Homo sapiens PDE4B 3',5'-cyclic-AMP phosphodiesterase 4B

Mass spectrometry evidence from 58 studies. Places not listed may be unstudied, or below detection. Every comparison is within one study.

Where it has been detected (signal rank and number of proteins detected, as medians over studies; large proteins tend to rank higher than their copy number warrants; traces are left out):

MAST109 cells: no. 1300 of 8700 (1 study)
saliva: no. 470 of 1000 (1 study)
KCNR cells: no. 1600 of 8700 (1 study)
iPSC-derived cortical neurons: no. 1400 of 4600 (1 study)
Mast97 cells: no. 1900 of 8700 (1 study)
induced neurons: no. 2500 of 8000 (2 studies, 2200 to 2900)
SH-SY5Y cells: no. 2800 of 7500 (9 studies, middle half 2300 to 4000)
pluripotent stem cell-derived neurons: no. 2200 of 4100 (1 study)
hippocampus: no. 2500 of 5300 (1 study)
midbrain organoids: no. 3100 of 6300 (1 study)
white matter: no. 3300 of 6900 (1 study)
iPSC-derived neurons: no. 3400 of 7500 (2 studies, 2800 to 4000)
NBL-S cells: no. 2500 of 3900 (1 study)
brain: no. 3100 of 5700 (2 studies, 2900 to 3200)
CA1 region of hippocampus: no. 3100 of 5300 (1 study)
prefrontal cortex: no. 4000 of 8500 (1 study)
cortical organoids: no. 3200 of 5400 (2 studies, 2800 to 3700)
MD55A3 cells: no. 3900 of 7700 (1 study)
iPSC-derived astrocytes (Homo sapiens with JC polyomavirus): no. 4000 of 7600 (1 study)
cerebral cortex: no. 3400 of 5600 (1 study)
perirhinal cortex: no. 3200 of 4900 (1 study)
lung microvascular endothelial cells: no. 3100 of 4600 (1 study)
iPSC-derived neural cells: no. 4300 of 8300 (1 study)
substantia nigra: no. 3400 of 5200 (1 study)
DAOY cells: no. 4000 of 7000 (1 study)
temporal cortex: no. 3500 of 5300 (1 study)
iPSC-derived macrophages: no. 3700 of 5300 (1 study)
hippocampal graft (Homo sapiens with Mus musculus): no. 4600 of 7600 (1 study)
differentiated neural progenitor cells: no. 4100 of 5900 (1 study)
iPSC-derived dopaminergic neurons: no. 5100 of 8800 (1 study)
HCT116 cells: no. 5800 of 9000 (3 studies, 3200 to 6800)
MEL202 R625G-DEG cells: no. 5500 of 7900 (1 study)

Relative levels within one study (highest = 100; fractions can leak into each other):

MDA-MB-157 cells 100, SUM149PT cells 55, HCC1419 cells 25, BT-20 cells 24, down to HCC1143 cells 18
TALL-104 cells 100, COG-LL-355h cells 97, MHH-CALL-2 cells 80, TMD5 cells 67, down to MOLT-16 cells 12

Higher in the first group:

10-week cortical organoids differentiated from human induced pluripotent stem cells vs human induced pluripotent stem cells (UCLiOO017-A-1 line) | cortical organoids (IDMA medium) vs undifferentiated iPSCs | quantified only in IDMA organoid (n=3)
10-week cortical organoids differentiated from human induced pluripotent stem cells vs human induced pluripotent stem cells (UCLiOO017-A-1 line) | cortical organoids (BrainPhys medium) vs undifferentiated iPSCs | quantified only in BrainPhys organoid (n=3)
proliferative early-passage human IMR90 lung fibroblasts | serum starvation (0.01% FBS, 1 day) vs complete medium | 1.5-fold (n=3)
human hiPSC-derived Ngn2-induced neurons vs human hiPSCs | Ngn2-induced neurons (18 days) vs hiPSCs | 8.5-fold (n=2)
human iPSC-derived NGN2-induced glial-free excitatory neurons (igNeurons) differentiated from iPSCs | day 15 vs day 9 of differentiation | 3.4-fold (n=3)
human iPSC-derived NGN2-induced glial-free excitatory neurons (igNeurons) differentiated from iPSCs | day 40 neurons vs undifferentiated iPSCs | quantified only in Day 40 (n=3)
human iPSC-derived macrophages (KOLF2 line) differentiated in culture | LPS (6 h) vs unstimulated | 1.9-fold (n=3)
human KOLF2.1J iPSCs differentiated into neurons in culture | day 7 of neuronal differentiation vs undifferentiated iPSCs | 4.1-fold (n=5)
human KOLF2.1J iPSCs differentiated into neurons in culture | day 10 of neuronal differentiation vs undifferentiated iPSCs | 12-fold (n=5)
human KOLF2.1J iPSCs differentiated into neurons in culture | day 14 of neuronal differentiation vs undifferentiated iPSCs | 18-fold (n=5)
human KOLF2.1J iPSCs differentiated into neurons in culture | day 21 of neuronal differentiation vs undifferentiated iPSCs | 23-fold (n=5)
human KOLF2.1J iPSCs differentiated into neurons in culture | day 28 of neuronal differentiation vs undifferentiated iPSCs | 24-fold (n=5)
human KASUMI-10 acute lymphoblastic leukemia cells | triciribine (24 h) vs DMSO (24 h) | 1.4-fold (n=4)
human MD55A3 melanoma cells | IFNγ (250 U/ml, 48 h) vs untreated | 5.2-fold (n=2)
hSYN1::dTomato-positive cells FACS-sorted from telencephalic organoids grown from human H9 dual reporter stem cells | day 120 vs day 40 in hSYN1::dTomato+ neurons | 1.4-fold (n=3)
human ReNcell neural stem cells differentiated into neurons | day 8 vs day 0 of neuronal induction, 2D culture | 1.4-fold (n=2)
human ReNcell neural stem cells differentiated into neurons | day 18 vs day 0 of neuronal induction, 2D culture | 1.6-fold (n=2)
human SH-SY5Y neuroblastoma cells | retinoic acid then retinoic acid plus TPA in 10% FBS for 6 days vs undifferentiated | 3.8-fold (n=3)
human SH-SY5Y neuroblastoma cells | retinoic acid in 3% FBS for 6 days vs undifferentiated | 2.1-fold (n=3)
human SH-SY5Y neuroblastoma cells | retinoic acid then retinoic acid plus TPA in 3% FBS for 6 days vs undifferentiated | 3.6-fold (n=3)

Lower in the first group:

human A375 melanoma cells | riboflavin-deficient vs 1 µM riboflavin medium, 144 h | quantified only in riboflavin 144 h (n=5)
primary B cells isolated from human peripheral blood and cultured | EBV infection (2 days) vs uninfected | 2.3-fold (n=3)
primary B cells isolated from human peripheral blood and cultured | EBV infection (4 days) vs uninfected | 2.3-fold (n=3)
primary B cells isolated from human peripheral blood and cultured | EBV infection (7 days) vs uninfected | 2.4-fold (n=3)
primary B cells isolated from human peripheral blood and cultured | EBV infection (14 days) vs uninfected | 2.5-fold (n=3)
primary B cells isolated from human peripheral blood and cultured | EBV infection (28 days) vs uninfected | 3.2-fold (n=3)
human Calu-3 lung adenocarcinoma cells | ancestral SARS-CoV-2 (7 days) vs not infected | 1.4-fold (n=3)
cultured human cells | covalent PIN1 inhibitor CL41 vs DMSO | 3.3-fold (n=2)
cultured human cells | covalent PIN1 inhibitor CL71 vs DMSO | 2.6-fold (n=2)
cultured human cells | covalent PIN1 inhibitor CL74 vs DMSO | 1.5-fold (n=2)
proliferative early-passage human IMR90 lung fibroblasts | DMAG-17 (3 days) vs untreated | 2.2-fold (n=3)
human iPSC-derived cortical neurons | HTT antisense oligonucleotide vs non-targeting control antisense oligonucleotide | 5.6-fold (n=5)
human NB1 neuroblastoma cells | ALKAL2 with lorlatinib vs ALKAL2 alone, 24 h | 1.3-fold (n=2)
neurons differentiated from human pluripotent stem cells | fragile X syndrome vs control | 1.6-fold (n=4)

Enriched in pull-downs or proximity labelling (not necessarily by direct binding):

co-immunoprecipitations from human A549-ACE2 cells | anti-SND1 pull-down vs IgG, uninfected cells | 2.6-fold (n=2)
co-immunoprecipitations from human A549-ACE2 cells | anti-SND1 pull-down vs IgG, SARS-CoV-2 infected cells | 2.8-fold (n=2)

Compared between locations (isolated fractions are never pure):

cortical brain tissue of healthy adult humans | isolated cerebral vessels vs bulk cortical tissue | 9.9-fold higher (n=4)

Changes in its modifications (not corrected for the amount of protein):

S133 phosphorylation (Q07343): human BL-2 Burkitt lymphoma cells | 30 min anti-IgM stimulation vs unstimulated, both with DMSO solvent | 1.8-fold lower (n=2)
S140 phosphorylation (Q07343): human BL-2 Burkitt lymphoma cells | 30 min anti-IgM stimulation vs unstimulated, both with DMSO solvent | 1.4-fold lower (n=2)
S197 phosphorylation (Q07343): human U251 glioblastoma cells | 10 µM ALGERNON (72 h) vs untreated | 1.6-fold higher (n=4)